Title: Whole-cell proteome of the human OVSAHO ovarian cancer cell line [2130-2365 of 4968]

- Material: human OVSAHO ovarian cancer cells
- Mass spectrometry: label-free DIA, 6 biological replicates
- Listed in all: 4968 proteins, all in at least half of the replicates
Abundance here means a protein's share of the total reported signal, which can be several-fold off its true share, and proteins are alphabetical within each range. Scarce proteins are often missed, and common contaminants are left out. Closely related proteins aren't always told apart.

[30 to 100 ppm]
gene,protein
AARS2,"Alanine--tRNA ligase, mitochondrial"
ABCC1,Multidrug resistance-associated protein 1
ACAA1,"3-ketoacyl-CoA thiolase, peroxisomal"
ACACA,Acetyl-CoA carboxylase 1
ACIN1,Apoptotic chromatin condensation inducer in the nucleus
ACTR1A,Alpha-centractin
AFG2A,ATPase family gene 2 protein homolog A
AGO2,Protein argonaute-2
AHCTF1,Protein ELYS
AIF1L,Allograft inflammatory factor 1-like
AKAP10,"A-kinase anchor protein 10, mitochondrial"
ALG5,Dolichyl-phosphate beta-glucosyltransferase
AP1M1,AP-1 complex subunit mu-1
AP2S1,AP-2 complex subunit sigma
ARFIP2,Arfaptin-2
ASMTL,Probable bifunctional dTTP/UTP pyrophosphatase/methyltransferase protein
ATG3,Ubiquitin-like-conjugating enzyme ATG3
BAK1,Bcl-2 homologous antagonist/killer
BMS1,Ribosome biogenesis protein BMS1 homolog
BRD4,Bromodomain-containing protein 4
BTF3L4,Transcription factor BTF3 homolog 4
CD151,CD151 antigen
CD2BP2,CD2 antigen cytoplasmic tail-binding protein 2
CDH1,Cadherin-1
CDIPT,CDP-diacylglycerol--inositol 3-phosphatidyltransferase
CDK6,Cyclin-dependent kinase 6
CDK9,Cyclin-dependent kinase 9
CEP170,Centrosomal protein of 170 kDa
CHAMP1,Chromosome alignment-maintaining phosphoprotein 1
CLASP1,CLIP-associating protein 1
CLIP1,CAP-Gly domain-containing linker protein 1
CLPB,Mitochondrial disaggregase
CLPTM1L,Lipid scramblase CLPTM1L
CNPY3,Protein canopy homolog 3
COA7,Cytochrome c oxidase assembly factor 7
COASY,Bifunctional coenzyme A synthase
COL12A1,Collagen alpha-1(XII) chain
COPS3,COP9 signalosome complex subunit 3
COPS8,COP9 signalosome complex subunit 8
COX6B1,Cytochrome c oxidase subunit 6B1
CRABP2,Cellular retinoic acid-binding protein 2
CTSA,Lysosomal protective protein
CZIB,CXXC motif containing zinc binding protein
DDI2,Protein DDI1 homolog 2
DDX47,Probable ATP-dependent RNA helicase DDX47
DFFA,DNA fragmentation factor subunit alpha
DNAJC13,DnaJ homolog subfamily C member 13
DNAJC7,DnaJ homolog subfamily C member 7
DOCK7,Dedicator of cytokinesis protein 7
DTYMK,Thymidylate kinase
EFL1,Elongation factor-like GTPase 1
EIF4G3,Eukaryotic translation initiation factor 4 gamma 3
EIPR1,EARP and GARP complex-interacting protein 1
ELOC,Elongin-C
ELP3,Elongator complex protein 3
EMC2,ER membrane protein complex subunit 2
ERCC3,General transcription and DNA repair factor IIH helicase/translocase subunit XPB
FABP3,"Fatty acid-binding protein, heart"
FHL1,Four and a half LIM domains protein 1
FMR1,Fragile X messenger ribonucleoprotein 1
FN3K,Fructosamine-3-kinase
FXR1,RNA-binding protein FXR1
GGCT,Gamma-glutamylcyclotransferase
GGPS1,Geranylgeranyl pyrophosphate synthase
GMFB,Glia maturation factor beta
GMPPA,Mannose-1-phosphate guanylyltransferase regulatory subunit alpha
GOLGA3,Golgin subfamily A member 3
GOLM2,Protein GOLM2
GORASP2,Golgi reassembly-stacking protein 2
GRWD1,Glutamate-rich WD repeat-containing protein 1
GSTM2,Glutathione S-transferase Mu 2
GTF3C4,General transcription factor 3C polypeptide 4
HAGH,"Hydroxyacylglutathione hydrolase, mitochondrial"
HMGCS1,"Hydroxymethylglutaryl-CoA synthase, cytoplasmic"
HSD17B11,Estradiol 17-beta-dehydrogenase 11
HSDL2,Hydroxysteroid dehydrogenase-like protein 2
HYPK,Huntingtin-interacting protein K
ILK,Scaffold protein ILK
IMP3,U3 small nucleolar ribonucleoprotein protein IMP3
INO80,Chromatin-remodeling ATPase INO80
IRF2BP2,Interferon regulatory factor 2-binding protein 2
IRF2BPL,Probable E3 ubiquitin-protein ligase IRF2BPL
IRS2,Insulin receptor substrate 2
ITCH,E3 ubiquitin-protein ligase Itchy homolog
IVNS1ABP,Influenza virus NS1A-binding protein
JPT1,Jupiter microtubule associated homolog 1
KDM1A,Lysine-specific histone demethylase 1A
KEAP1,Kelch-like ECH-associated protein 1
KLC4,Kinesin light chain 4
KPNA4,Importin subunit alpha-3
KYAT3,Kynurenine--oxoglutarate transaminase 3
LAMB1,Laminin subunit beta-1
LRP1,Prolow-density lipoprotein receptor-related protein 1
LSR,Lipolysis-stimulated lipoprotein receptor
LZTFL1,Leucine zipper transcription factor-like protein 1
MAGEA4,Melanoma-associated antigen 4
MAP2K2,Dual specificity mitogen-activated protein kinase kinase 2
MARCHF5,E3 ubiquitin-protein ligase MARCHF5
MBOAT7,Membrane-bound acylglycerophosphatidylinositol O-acyltransferase MBOAT7
MECP2,Methyl-CpG-binding protein 2
MICU1,"Calcium uptake protein 1, mitochondrial"
MIPEP,Mitochondrial intermediate peptidase
MMS19,MMS19 nucleotide excision repair protein homolog
MOB1B/MOB1A,MOB kinase activator 1B
MORF4L2,Mortality factor 4-like protein 2
MRPL2,Large ribosomal subunit protein uL2m
MRPL4,Large ribosomal subunit protein uL4m
MRPL44,Large ribosomal subunit protein mL44
MRPS26,Small ribosomal subunit protein mS26
MRPS27,Small ribosomal subunit protein mS27
MRPS28,Small ribosomal subunit protein bS1m
MTOR,Serine/threonine-protein kinase mTOR
NAA50,N-alpha-acetyltransferase 50
NCAPH,Condensin complex subunit 2
NCDN,Neurochondrin
NCLN,BOS complex subunit NCLN
NCS1,Neuronal calcium sensor 1
NDRG1,Protein NDRG1
NDRG2,Protein NDRG2
NDUFA8,NADH dehydrogenase [ubiquinone] 1 alpha subcomplex subunit 8
NDUFAB1,"Acyl carrier protein, mitochondrial"
NDUFAF7,"Protein arginine methyltransferase NDUFAF7, mitochondrial"
NIPSNAP3A,Protein NipSnap homolog 3A
NIT1,Deaminated glutathione amidase
NOL7,U3 small nucleolar RNA-associated protein NOL7
NOL9,Polynucleotide 5'-hydroxyl-kinase NOL9
NOMO1,BOS complex subunit NOMO1
NOP14,Nucleolar protein 14
NSA2,Ribosome biogenesis protein NSA2 homolog
NUDT14,Uridine diphosphate glucose pyrophosphatase NUDT14
NUDT19,Acyl-coenzyme A diphosphatase NUDT19
NUP88,Nuclear pore complex protein Nup88
OCRL,Inositol polyphosphate 5-phosphatase OCRL
OGFR,Opioid growth factor receptor
OSBPL11,Oxysterol-binding protein-related protein 11
PAAF1,Proteasomal ATPase-associated factor 1
PAGE5,P antigen family member 5
PAK4,Serine/threonine-protein kinase PAK 4
PAM16,Mitochondrial import inner membrane translocase subunit TIM16
PAPSS1,Bifunctional 3'-phosphoadenosine 5'-phosphosulfate synthase 1
PAX8,Paired box protein Pax-8
PBK,Lymphokine-activated killer T-cell-originated protein kinase
PEX16,Peroxisomal membrane protein PEX16
PHPT1,14 kDa phosphohistidine phosphatase
PHYKPL,5-phosphohydroxy-L-lysine phospho-lyase
PI4K2A,Phosphatidylinositol 4-kinase type 2-alpha
PLBD2,Putative phospholipase B-like 2
PLCG1,"1-phosphatidylinositol 4,5-bisphosphate phosphodiesterase gamma-1"
POFUT1,GDP-fucose protein O-fucosyltransferase 1
POLD1,DNA polymerase delta catalytic subunit
POLD2,DNA polymerase delta subunit 2
POLDIP3,Polymerase delta-interacting protein 3
POLR1D,DNA-directed RNA polymerases I and III subunit RPAC2
POLR2H,"DNA-directed RNA polymerases I, II, and III subunit RPABC3"
PPME1,Protein phosphatase methylesterase 1
PPP6R3,Serine/threonine-protein phosphatase 6 regulatory subunit 3
PPT1,Palmitoyl-protein thioesterase 1
PRKRA,Interferon-inducible double-stranded RNA-dependent protein kinase activator A
PRPF40A,Pre-mRNA-processing factor 40 homolog A
PRPS2,Ribose-phosphate pyrophosphokinase 2
PRRC1,Protein PRRC1
PRRC2A,Protein PRRC2A
PRXL2A,Peroxiredoxin-like 2A
PSAP,Prosaposin
PSME4,Proteasome activator complex subunit 4
PTCD3,Small ribosomal subunit protein mS39
PTGES2,Prostaglandin E synthase 2
PYGL,"Glycogen phosphorylase, liver form"
PYM1,Partner of Y14 and mago
QKI,KH domain-containing RNA-binding protein QKI
RAB1A,Ras-related protein Rab-1A
RAB34,Ras-related protein Rab-34
RACGAP1,Rac GTPase-activating protein 1
RAI14,Ankycorbin
RBM34,RNA-binding protein 34
RFC2,Replication factor C subunit 2
RHOG,Rho-related GTP-binding protein RhoG
RMDN3,Regulator of microtubule dynamics protein 3
RPP30,Ribonuclease P protein subunit p30
RPRD1A,Regulation of nuclear pre-mRNA domain-containing protein 1A
RRP15,RRP15-like protein
SEC24A,Protein transport protein Sec24A
SEC24D,Protein transport protein Sec24D
SGSH,N-sulphoglucosamine sulphohydrolase
SH3GLB2,Endophilin-B2
SHMT1,"Serine hydroxymethyltransferase, cytosolic"
SHOC2,Leucine-rich repeat protein SHOC-2
SLC12A2,Solute carrier family 12 member 2
SLC16A1,Monocarboxylate transporter 1
SLC39A10,Zinc transporter ZIP10
SMARCA1,SWI/SNF-related matrix-associated actin-dependent regulator of chromatin subfamily A member 1
SMARCC2,SWI/SNF complex subunit SMARCC2
SMARCD1,SWI/SNF-related matrix-associated actin-dependent regulator of chromatin subfamily D member 1
SMCHD1,Structural maintenance of chromosomes flexible hinge domain-containing protein 1
SORBS3,Vinexin
SORD,Sorbitol dehydrogenase
SPTLC2,Serine palmitoyltransferase 2
SSU72,RNA polymerase II subunit A C-terminal domain phosphatase SSU72
STAM2,Signal transducing adapter molecule 2
STX4,Syntaxin-4
SUGT1,Protein SGT1 homolog
SUMO1,Small ubiquitin-related modifier 1
THNSL1,Threonine synthase-like 1
THOC2,THO complex subunit 2
TINAGL1,Tubulointerstitial nephritis antigen-like
TJP1,Tight junction protein 1
TM7SF2,Delta(14)-sterol reductase TM7SF2
TMED2,Transmembrane emp24 domain-containing protein 2
TMEM30A,Cell cycle control protein 50A
TMOD3,Tropomodulin-3
TMX2,Thioredoxin-related transmembrane protein 2
TNC,Tenascin
TSNAX,Translin-associated protein X
TSPYL5,Testis-specific Y-encoded-like protein 5
TST,Thiosulfate sulfurtransferase
TSTD1,Thiosulfate:glutathione sulfurtransferase
TUBG1,Tubulin gamma-1 chain
TXLNA,Alpha-taxilin
UAP1,UDP-N-acetylhexosamine pyrophosphorylase
UBE2O,(E3-independent) E2 ubiquitin-conjugating enzyme
UBE2S,Ubiquitin-conjugating enzyme E2 S
UNC119B,Protein unc-119 homolog B
UNC45A,Protein unc-45 homolog A
USE1,Vesicle transport protein USE1
UTP15,U3 small nucleolar RNA-associated protein 15 homolog
VASP,Vasodilator-stimulated phosphoprotein
VKORC1L1,Vitamin K epoxide reductase complex subunit 1-like protein 1
VPS25,Vacuolar protein-sorting-associated protein 25
WAPL,Wings apart-like protein homolog
WDR75,WD repeat-containing protein 75
WFS1,Wolframin
XPO5,Exportin-5
YBX3,Y-box-binding protein 3
YIF1B,Protein YIF1B
YIPF3,Protein YIPF3
ZFR,Zinc finger RNA-binding protein